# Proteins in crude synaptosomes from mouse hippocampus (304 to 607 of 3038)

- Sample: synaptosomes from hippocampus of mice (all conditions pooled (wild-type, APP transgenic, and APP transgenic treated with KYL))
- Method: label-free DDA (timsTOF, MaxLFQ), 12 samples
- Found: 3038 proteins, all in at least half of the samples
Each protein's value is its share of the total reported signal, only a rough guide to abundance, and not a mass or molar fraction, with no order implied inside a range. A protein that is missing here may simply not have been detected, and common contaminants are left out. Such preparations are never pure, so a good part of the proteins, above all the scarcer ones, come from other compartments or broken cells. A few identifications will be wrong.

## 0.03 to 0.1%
Gene	Protein id	Description
Aak1	Q3UHJ0	AP2-associated protein kinase 1
Abat	P61922	4-aminobutyrate aminotransferase, mitochondrial
Acadl	P51174	Long-chain specific acyl-CoA dehydrogenase, mitochondrial
Acadvl	P50544	Very long-chain specific acyl-CoA dehydrogenase, mitochondrial
Actn1	A1BN54	Alpha actinin 1a
Actr3	Q99JY9	Actin-related protein 3
Add1	F8WGR0	Alpha-adducin
Aifm1	Q9Z0X1	Apoptosis-inducing factor 1, mitochondrial
Ak1	Q9R0Y5	Adenylate kinase isoenzyme 1
Akap5	D3YVF0	A-kinase anchor protein 5
Alb	P07724	Albumin
Aldh6a1	Q9EQ20	Methylmalonate-semialdehyde/malonate-semialdehyde dehydrogenase [acylating], mitochondrial
Amph	Q7TQF7	Amphiphysin
Ank3	S4R2K9	Ankyrin-3
Anks1b	S4R1Q0	Ankyrin repeat and sterile alpha motif domain-containing protein 1B
Anxa6	P14824	Annexin A6
Anxa7	Q07076	Annexin A7
Ap2a1	P17426	AP-2 complex subunit alpha-1
Ap2a2	P17427	AP-2 complex subunit alpha-2
Ap2m1	P84091	AP-2 complex subunit mu
Appl1	Q8K3H0	DCC-interacting protein 13-alpha
Arhgdia	Q99PT1	Rho GDP-dissociation inhibitor 1
Arpc1a	Q9R0Q6	Actin-related protein 2/3 complex subunit 1A
Arpc2	Q9CVB6	Actin-related protein 2/3 complex subunit 2
Arpc4	P59999	Actin-related protein 2/3 complex subunit 4
Arpc5	Q9CPW4	Actin-related protein 2/3 complex subunit 5
Asrgl1	Q8C0M9	Isoaspartyl peptidase/L-asparaginase
Atp2b4	E9Q828	Calcium-transporting ATPase
Atp6v1f	Q9D1K2	V-type proton ATPase subunit F
Atp6v1h	Q8BVE3	V-type proton ATPase subunit H
Atp8a1	P70704	Phospholipid-transporting ATPase IA
Baiap2	Q8BKX1	BAR/IMD domain-containing adapter protein 2
Bdh1	Q80XN0	D-beta-hydroxybutyrate dehydrogenase, mitochondrial
Bin1	O08539	Myc box-dependent-interacting protein 1
Bsg	P18572	Basigin
Bsn	O88737	Protein bassoon
C1qb	P14106	Complement C1q subcomponent subunit B
C1qc	Q02105	Complement C1q subcomponent subunit C
Ca2	P00920	Carbonic anhydrase 2
Cadm2	Q8BLQ9	Cell adhesion molecule 2
Cadm3	Q99N28	Cell adhesion molecule 3
Camk2g	A0A2I3BQP6	Calcium/calmodulin-dependent protein kinase
Camkv	Q3UHL1	CaM kinase-like vesicle-associated protein
Capza2	P47754	F-actin-capping protein subunit alpha-2
Caskin1	Q6P9K8	Caskin-1
Ccdc177	Q3UHB8	Coiled-coil domain-containing protein 177
Cct2	P80314	T-complex protein 1 subunit beta
Cct3	P80318	T-complex protein 1 subunit gamma
Cct5	P80316	T-complex protein 1 subunit epsilon
Cct6a	P80317	T-complex protein 1 subunit zeta
Cct7	P80313	T-complex protein 1 subunit eta
Cct8	P42932	T-complex protein 1 subunit theta
Cd200	O54901	OX-2 membrane glycoprotein
Cd81	P35762	CD81 antigen
Cdc42	P60766	Cell division control protein 42 homolog
Cdh2	P15116	Cadherin-2
Chmp4b	Q9D8B3	Charged multivesicular body protein 4b
Clpp	O88696	ATP-dependent Clp protease proteolytic subunit, mitochondrial
Clta	B1AWE0	Clathrin light chain
Cltb	Q6IRU5	Clathrin light chain B
Clu	Q06890	Clusterin
Cnrip1	Q5M8N0	CB1 cannabinoid receptor-interacting protein 1
Cntnap1	O54991	Contactin-associated protein 1
Coq9	Q8K1Z0	Ubiquinone biosynthesis protein COQ9, mitochondrial
Coro1c	Q9WUM4	Coronin-1C
Cpe	Q00493	Carboxypeptidase E
Cplx2	P84086	Complexin-2
Crym	O54983	Ketimine reductase mu-crystallin
Cspg5	Q71M36	Chondroitin sulfate proteoglycan 5
Cst3	P21460	Cystatin-C
Ctnna2	Q61301	Catenin alpha-2
Cttn	Q60598	Src substrate cortactin
Cyfip1	Q7TMB8	Cytoplasmic FMR1-interacting protein 1
Cyfip2	Q5SQX6	Cytoplasmic FMR1-interacting protein 2
Dbn1	Q9QXS6	Drebrin
Dlg2	Q91XM9	Disks large homolog 2
Dlgap1	Q9D415	Disks large-associated protein 1
Dnaja1	P63037	DnaJ homolog subfamily A member 1
Dnaja2	Q9QYJ0	DnaJ homolog subfamily A member 2
Dnajb6	O54946	DnaJ homolog subfamily B member 6
Dpp6	Q80VM5	Dipeptidyl aminopeptidase-like protein 6
Dpysl4	O35098	Dihydropyrimidinase-related protein 4
Dstn	Q9R0P5	Destrin
Dync1h1	Q9JHU4	Cytoplasmic dynein 1 heavy chain 1
Dynll1	P63168	Dynein light chain 1, cytoplasmic
Eea1	Q8BL66	Early endosome antigen 1
Eef1b	O70251	Elongation factor 1-beta
Eef1g	Q9D8N0	Elongation factor 1-gamma
Eef2	P58252	Elongation factor 2
Efhd2	Q8C845	EF-hand domain-containing protein D2
Ehd1	Q9WVK4	EH domain-containing protein 1
Eif2s1	Q6ZWX6	Eukaryotic translation initiation factor 2 subunit 1
Eif4h	Q9WUK2	Eukaryotic translation initiation factor 4H
Epb41l3	Q9WV92	Band 4.1-like protein 3
Epdr1	Q99M71	Mammalian ependymin-related protein 1
Epha4	Q03137	Ephrin type-A receptor 4
Erc1	Q99MI1	ELKS/Rab6-interacting/CAST family member 1
Erc2	Q3UHT7	ERC protein 2
Erp29	P57759	Endoplasmic reticulum resident protein 29
Etfa	Q99LC5	Electron transfer flavoprotein subunit alpha, mitochondrial
Etfb	Q9DCW4	Electron transfer flavoprotein subunit beta
Etfdh	Q921G7	Electron transfer flavoprotein-ubiquinone oxidoreductase, mitochondrial
Fkbp2	P45878	Peptidyl-prolyl cis-trans isomerase FKBP2
Fkbp3	Q62446	Peptidyl-prolyl cis-trans isomerase FKBP3
Flot2	Q60634	Flotillin-2
Gdi1	P50396	Rab GDP dissociation inhibitor alpha
Gja1	P23242	Gap junction alpha-1 protein
Gm20390	E9PZF0	Nucleoside diphosphate kinase
Gnai1	B2RSH2	Guanine nucleotide-binding protein G(i) subunit alpha-1
Gnai2	P08752	Guanine nucleotide-binding protein G(i) subunit alpha-2
Gnaz	O70443	Guanine nucleotide-binding protein G(z) subunit alpha
Gnb5	P62881	Guanine nucleotide-binding protein subunit beta-5
Gng12	Q9DAS9	Guanine nucleotide-binding protein G(I)/G(S)/G(O) subunit gamma-12
Gng13	Q9JMF3	Guanine nucleotide-binding protein G(I)/G(S)/G(O) subunit gamma-13
Gphn	Q8BUV3	Gephyrin
Gpi	P06745	Glucose-6-phosphate isomerase
Gpr37l1	Q99JG2	G-protein coupled receptor 37-like 1
Gria1	Q7TNB5	Glutamate receptor
Grin2a	P35436	Glutamate receptor ionotropic, NMDA 2A
Grin2b	Q01097	Glutamate receptor ionotropic, NMDA 2B
Grm3	Q9QYS2	Metabotropic glutamate receptor 3
Gstm1	P10649	Glutathione S-transferase Mu 1
H1-4	P43274	Histone H1.4
Hadha	Q8BMS1	Trifunctional enzyme subunit alpha, mitochondrial
Hadhb	Q99JY0	Trifunctional enzyme subunit beta, mitochondrial
Hapln1	Q9QUP5	Hyaluronan and proteoglycan link protein 1
Hepacam	Q640R3	Hepatic and glial cell adhesion molecule
Hexb	P20060	Beta-hexosaminidase subunit beta
Hibadh	Q99L13	3-hydroxyisobutyrate dehydrogenase, mitochondrial
Hnrnpm	Q9D0E1	Heterogeneous nuclear ribonucleoprotein M
Homer1	Q9Z2Y3	Homer protein homolog 1
Hspa2	P17156	Heat shock-related 70 kDa protein 2
Hspa4	Q3U2G2	Heat shock 70 kDa protein 4
Hspa4l	P48722	Heat shock 70 kDa protein 4L
Hyou1	Q9JKR6	Hypoxia up-regulated protein 1
Ina	P46660	Alpha-internexin
Ivd	Q9JHI5	Isovaleryl-CoA dehydrogenase, mitochondrial
Jakmip2	D3YXK0	Janus kinase and microtubule-interacting protein 2
Kgd4	Q9CQX8	Alpha-ketoglutarate dehydrogenase component 4
Kif21a	Q9QXL2	Kinesin-like protein KIF21A
Kras	P32883	GTPase KRas
Ktn1	A0A087WQI3	Kinectin
Lancl1	O89112	Glutathione S-transferase LANCL1
Lasp1	Q61792	LIM and SH3 domain protein 1
Lgi1	Q9JIA1	Leucine-rich glioma-inactivated protein 1
Lin7a	Q8JZS0	Protein lin-7 homolog A
Lingo1	A9DA50	Leucine-rich repeat and immunoglobulin-like domain-containing nogo receptor-interacting protein 1
Lrrc7	Q80TE7	Leucine-rich repeat-containing protein 7
Maoa	Q64133	Amine oxidase [flavin-containing] A
Maob	Q8BW75	Amine oxidase [flavin-containing] B
Map1a	Q9QYR6	Microtubule-associated protein 1A
Map2k1	P31938	Dual specificity mitogen-activated protein kinase kinase 1
Map4	E9PZ43	Microtubule-associated protein
Marcks	P26645	Myristoylated alanine-rich C-kinase substrate
Mrpl12	Q9DB15	Large ribosomal subunit protein bL12m
Mtarc2	Q922Q1	Mitochondrial amidoxime reducing component 2
Mtch2	Q791V5	Mitochondrial carrier homolog 2
Myl12b	Q3THE2	Myosin regulatory light chain 12B
Myl6	Q60605	Myosin light polypeptide 6
Myo5a	D3YZ62	Unconventional myosin-Va
Napa	Q9DB05	Alpha-soluble NSF attachment protein
Ncam2	O35136	Neural cell adhesion molecule 2
Ncan	P55066	Neurocan core protein
Nceh1	Q8BLF1	Neutral cholesterol ester hydrolase 1
Nckap1	P28660	Nck-associated protein 1
Ncs1	Q8BNY6	Neuronal calcium sensor 1
Ndufa12	Q7TMF3	NADH dehydrogenase [ubiquinone] 1 alpha subcomplex subunit 12
Ndufa5	Q9CPP6	NADH dehydrogenase [ubiquinone] 1 alpha subcomplex subunit 5
Ndufab1	Q9CR21	Acyl carrier protein, mitochondrial
Ndufb10	Q9DCS9	NADH dehydrogenase [ubiquinone] 1 beta subcomplex subunit 10
Ndufb4	Q9CQC7	NADH dehydrogenase [ubiquinone] 1 beta subcomplex subunit 4
Ndufs8	Q8K3J1	NADH dehydrogenase [ubiquinone] iron-sulfur protein 8, mitochondrial
Nebl	Q9DC07	LIM zinc-binding domain-containing Nebulette
Nefl	P08551	Neurofilament light polypeptide
Nefm	P08553	Neurofilament medium polypeptide
Negr1	Q80Z24	Neuronal growth regulator 1
Nherf1	P70441	Na(+)/H(+) exchange regulatory cofactor NHE-RF1
Nipsnap2	O55126	Protein NipSnap homolog 2
Nme1	P15532	Nucleoside diphosphate kinase A
Nnt	Q61941	NAD(P) transhydrogenase, mitochondrial
Nptxr	E9PZM8	Neuronal pentraxin receptor
Nrcam	A0A1W2P7Y9	Neuronal cell adhesion molecule
Nrxn3	Q6P9K9	Neurexin-3
Nt5dc3	Q3UHB1	5'-nucleotidase domain-containing protein 3
Ogdh	Q60597	2-oxoglutarate dehydrogenase complex component E1
Ogt	Q8CGY8	UDP-N-acetylglucosamine--peptide N-acetylglucosaminyltransferase 110 kDa subunit
Olfm1	O88998	Noelin
P4hb	P09103	Protein disulfide-isomerase
Pakap	O54931	PALM2-AKAP2 fusion protein
Pc	Q05920	Pyruvate carboxylase, mitochondrial
Pcca	Q91ZA3	Propionyl-CoA carboxylase alpha chain, mitochondrial
Pccb	Q99MN9	Propionyl-CoA carboxylase beta chain, mitochondrial
Pcsk1n	Q9QXV0	ProSAAS
Pde2a	Q922S4	cGMP-dependent 3',5'-cyclic phosphodiesterase
Pdia6	F7DBQ0	Protein disulfide-isomerase A6
Pea15	Q62048	Astrocytic phosphoprotein PEA-15
Pebp1	P70296	Phosphatidylethanolamine-binding protein 1
Pfkm	P47857	ATP-dependent 6-phosphofructokinase, muscle type
Pfn1	P62962	Profilin-1
Pfn2	Q9JJV2	Profilin-2
Pgrmc1	O55022	Membrane-associated progesterone receptor component 1
Phf24	Q80TL4	PHD finger protein 24
Pi4ka	E9Q3L2	Phosphatidylinositol 4-kinase alpha
Plcb1	Q9Z1B3	1-phosphatidylinositol 4,5-bisphosphate phosphodiesterase beta-1
Pld3	O35405	5'-3' exonuclease PLD3
Plpp3	Q99JY8	Phospholipid phosphatase 3
Plppr4	Q7TME0	Phospholipid phosphatase-related protein type 4
Ppib	P24369	Peptidyl-prolyl cis-trans isomerase B
Ppp1cb	P62141	Serine/threonine-protein phosphatase PP1-beta catalytic subunit
Ppp2ca	P63330	Serine/threonine-protein phosphatase 2A catalytic subunit alpha isoform
Ppp2r1a	Q76MZ3	Serine/threonine-protein phosphatase 2A 65 kDa regulatory subunit A alpha isoform
Prdx2	Q61171	Peroxiredoxin-2
Prkcb	P68404	Protein kinase C beta type
Prkcg	P63318	Protein kinase C gamma type
Prkcsh	O08795	Glucosidase 2 subunit beta
Prnp	P04925	Major prion protein
Prrt2	E9PUL5	Proline-rich transmembrane protein 2
Psd3	Q2PFD7	PH and SEC7 domain-containing protein 3
Psma7	Q9Z2U0	Proteasome subunit alpha type-7
Ptms	Q9D0J8	Parathymosin
Pygb	Q8CI94	Glycogen phosphorylase, brain form
Pygm	Q9WUB3	Glycogen phosphorylase, muscle form
Rab10	P61027	Ras-related protein Rab-10
Rab18	P35293	Ras-related protein Rab-18
Rab1b	Q9D1G1	Ras-related protein Rab-1B
Rab3b	Q9CZT8	Ras-related protein Rab-3B
Rab5c	P35278	Ras-related protein Rab-5C
Rab6a	P35279	Ras-related protein Rab-6A
Rap1a	P62835	Ras-related protein Rap-1A
Rap1b	Q99JI6	Ras-related protein Rap-1b
Rap2b	P61226	Ras-related protein Rap-2b
Rhoa	Q9QUI0	Transforming protein RhoA
Rida	P52760	2-iminobutanoate/2-iminopropanoate deaminase
Rpl13a	P19253	Large ribosomal subunit protein uL13
Rpl17	Q9CPR4	Large ribosomal subunit protein uL22
Rpl18	P35980	Large ribosomal subunit protein eL18
Rpl26	P61255	Large ribosomal subunit protein uL24
Rpl27a	P14115	Large ribosomal subunit protein uL15
Rpl5	P47962	Large ribosomal subunit protein uL18
Rpl6	P47911	Large ribosomal subunit protein eL6
Rpl7a	P12970	Large ribosomal subunit protein eL8
Rplp0	P14869	Large ribosomal subunit protein uL10
Rpn1	Q91YQ5	Dolichyl-diphosphooligosaccharide--protein glycosyltransferase subunit 1
Rps12	P63323	Small ribosomal subunit protein eS12
Rps18	P62270	Small ribosomal subunit protein uS13
Rps19	Q9CZX8	Small ribosomal subunit protein eS19
Rps25	P62852	Small ribosomal subunit protein eS25
Rps27	Q6ZWU9	Small ribosomal subunit protein eS27
Rps3	P62908	Small ribosomal subunit protein uS3
Rps3a	P97351	Small ribosomal subunit protein eS1
Rps6	P62754	Small ribosomal subunit protein eS6
Rpsa	P14206	Small ribosomal subunit protein uS2
Rtn1	Q8K0T0	Reticulon-1
Rtn3	Q9ES97	Reticulon-3
S100a13	P97352	Protein S100-A13
Scamp1	Q8K021	Secretory carrier-associated membrane protein 1
Septin6	Q9R1T4	Septin-6
Septin8	B1AQZ0	Septin-8
Set	Q9EQU5	Protein SET
Sfxn1	Q99JR1	Sideroflexin-1
Slc1a4	O35874	Neutral amino acid transporter A
Slc2a3	P32037	Solute carrier family 2, facilitated glucose transporter member 3
Slc32a1	O35633	Vesicular inhibitory amino acid transporter
Slc4a4	E9Q8N8	Anion exchange protein
Slc6a11	P31650	Sodium- and chloride-dependent GABA transporter 3
Slc6a17	Q8BJI1	Sodium-dependent neutral amino acid transporter SLC6A17
Slc7a14	Q8BXR1	Solute carrier family 7 member 14
Slc8a1	A0A3Q4EBU5	Sodium/calcium exchanger 1
Sptbn2	Q68FG2	Spectrin beta chain
Srcin1	A0A571BDG0	SRC kinase-signaling inhibitor 1
St13	Q99L47	Hsc70-interacting protein
Stam2	O88811	Signal transducing adapter molecule 2
Stip1	Q60864	Stress-induced-phosphoprotein 1
Stum	Q0VBF8	Protein stum homolog
Stx12	Q9ER00	Syntaxin-12
Stx7	O70439	Syntaxin-7
Sugt1	Q9CX34	Protein SGT1 homolog
Sv2b	Q8BG39	Synaptic vesicle glycoprotein 2B
Synj1	E9Q7S0	Phosphoinositide 5-phosphatase
Synj2bp	Q9D6K5	Synaptojanin-2-binding protein
Synpr	Q8BGN8	Synaptoporin
Syt7	A0A498WGM0	Synaptotagmin-7
Tcp1	P11983	T-complex protein 1 subunit alpha
Tfam	P40630	Transcription factor A, mitochondrial
Them4	Q3UUI3	Acyl-coenzyme A thioesterase THEM4
Timm13	P62075	Mitochondrial import inner membrane translocase subunit Tim13
Tmem30a	Q8VEK0	Cell cycle control protein 50A
Tmem65	Q4VAE3	Transmembrane protein 65
Tmod2	Q9JKK7	Tropomodulin-2
Tpm3	P21107	Tropomyosin alpha-3 chain
Tspan2	Q922J6	Tetraspanin-2
Tspan7	Q62283	Tetraspanin-7
Tst	P52196	Thiosulfate sulfurtransferase
Tubb3	Q9ERD7	Tubulin beta-3 chain
Uba1	Q02053	Ubiquitin-like modifier-activating enzyme 1
Ube2l3	P68037	Ubiquitin-conjugating enzyme E2 L3
Ube2n	P61089	Ubiquitin-conjugating enzyme E2 N
Ube2v2	Q9D2M8	Ubiquitin-conjugating enzyme E2 variant 2
Upf1	Q9EPU0	Regulator of nonsense transcripts 1
Uqcrq	Q9CQ69	Cytochrome b-c1 complex subunit 8
Vapb	Q9QY76	Vesicle-associated membrane protein-associated protein B
Vcp	Q01853	Transitional endoplasmic reticulum ATPase
Vps35	Q9EQH3	Vacuolar protein sorting-associated protein 35
Wfs1	P56695	Wolframin